## RTNLB1 (Reticulon-like protein B1), Arabidopsis thaliana [Q9SUR3]

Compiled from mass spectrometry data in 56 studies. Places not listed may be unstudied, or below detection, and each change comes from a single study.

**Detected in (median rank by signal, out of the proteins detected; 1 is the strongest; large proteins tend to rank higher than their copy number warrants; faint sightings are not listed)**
seed: #370 of 4400 (2 studies, 210 to 520)
mature pollen: #540 of 3700 (1 study)
cultured cells: #760 of 4700 (2 studies, 500 to 1000)
leaf trichomes: #390 of 940 (1 study)
seedling: #900 of 4000 (11 studies, middle half 660 to 1400)
shoot: #1200 of 5200 (4 studies, 1100 to 2400)
rosette: #1200 of 4600 (2 studies)
root: #1300 of 5700 (6 studies, 320 to 1600)
dry seed: #920 of 2800 (1 study)
embryo: #840 of 1900 (1 study)
leaf: #1200 of 2800 (7 studies, 700 to 1800)
whole plant: #1700 of 4600 (4 studies, 440 to 2100)
cell suspension culture: #1800 of 4800 (1 study)
seedling (Arabidopsis thaliana with Actinacidiphila bryophytorum): #1300 of 2400 (1 study)
seedling (Arabidopsis thaliana with Actinacidiphila cocklensis): #1500 of 2400 (1 study)

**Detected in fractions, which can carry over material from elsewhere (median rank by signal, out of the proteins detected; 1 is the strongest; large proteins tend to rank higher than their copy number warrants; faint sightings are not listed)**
leaf, endogenous peptides: #11 of 180 (1 study)
seed, monosomes: #290 of 6300 (1 study)
seed, polysomes: #300 of 5300 (1 study)
leaf, Golgi apparatus: #120 of 730 (1 study)
inflorescence, nuclei-enriched extract: #470 of 3200 (1 study)
chloroplasts: #580 of 3700 (1 study)
leaf, membranes: #630 of 2600 (1 study)
cultured cells, clathrin-coated vesicles: #780 of 3400 (1 study)
shoot, thylakoids: #740 of 2600 (1 study)
root, plasma membrane: #1000 of 4800 (1 study)

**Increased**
iron deficiency vs control, in rosette leaves of hydroponically grown Arabidopsis thaliana Col-0 plants: 2.9× (n=4)
simultaneous copper and iron deficiency vs control, in rosette leaves of hydroponically grown Arabidopsis thaliana Col-0 plants: 2.2× (n=4)
pNHP1 line vs wild type, in leaves of 28-day-old Arabidopsis thaliana plants: 2.2× (n=3)
pNHP2 line vs wild type, in leaves of 28-day-old Arabidopsis thaliana plants: 2.4× (n=3)
90 min twilight vs 0 min twilight in wild type, in rosettes of Arabidopsis thaliana Col-0 plants grown in 12 h light/12 h dark: 1.7× (n=4)
imbibed (48 h) vs after-ripened seeds, monosomal fraction, in seeds of Arabidopsis thaliana accession Cvi-0: 2.8× (n=3)
150 mM NaCl for 2 days vs untreated, in Col-0, in seedlings of Arabidopsis thaliana Col-0: 3.9× (n=3)
carbon starvation vs control with carbon, in atg5 knockout, in Arabidopsis thaliana plants: 1.7× (n=4)

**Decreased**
24 h white light vs 0 h (etiolated), in whole seedlings of Arabidopsis thaliana Col-0 grown 3 days in the dark: 1.6× (n=3)
48 h white light vs 0 h (etiolated), in whole seedlings of Arabidopsis thaliana Col-0 grown 3 days in the dark: 2.5× (n=3)
72 h white light vs 0 h (etiolated), in whole seedlings of Arabidopsis thaliana Col-0 grown 3 days in the dark: 2.5× (n=3)
96 h white light vs 0 h (etiolated), in whole seedlings of Arabidopsis thaliana Col-0 grown 3 days in the dark: 2.5× (n=3)
light-grown vs dark-grown, in Arabidopsis thaliana cell suspension cultures: 1.7× (n=4)
carbon starvation vs control with carbon, in Arabidopsis thaliana Col-0 plants: 1.5× (n=4)

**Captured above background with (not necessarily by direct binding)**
YFP-RH3 pull-down vs untransformed control, Pst DC3000 hrcC- inoculated, in anti-GFP pull-downs from leaves of adult Arabidopsis thaliana plants inoculated with Pseudomonas syringae pv. tomato DC3000 hrcC-: quantified only in RH3 hrcC- (n=3)
YFP-RH3 pull-down vs untransformed control, Pst DC3000 (HopZ1a) inoculated, in anti-GFP pull-downs from leaves of adult Arabidopsis thaliana plants inoculated with Pseudomonas syringae pv. tomato DC3000 (HopZ1a): quantified only in RH3 HopZ1a (n=3)
CASP1-TurboID vs plasma membrane TurboID (SYP122), in streptavidin pull-downs from roots of Arabidopsis thaliana seedlings fed biotin: 5.1× (n=3)
TurboID-YFP-LTI6b pull-down vs untagged rhm1-1 background, in streptavidin pull-downs from biotin-treated rhm1-1 mutant seedlings expressing TurboID-YFP-LTI6b vs streptavidin pull-downs from biotin-treated rhm1-1 mutant seedlings without TurboID construct: 3.4× (n=3)
RSB-TurboID pull-down vs YFP-TurboID control, in streptavidin pull-downs from biotin-treated Arabidopsis thaliana seedlings expressing TurboID fusions: 7.6× (n=3)
TurboID-ROP6 pull-down vs TurboID-YFP alone, both IAA-treated, in streptavidin pull-downs from 7-day-old Arabidopsis thaliana seedlings expressing TurboID-Venus-ROP6 vs streptavidin pull-downs from 7-day-old Arabidopsis thaliana seedlings expressing TurboID-YFP: 7.7× (n=3)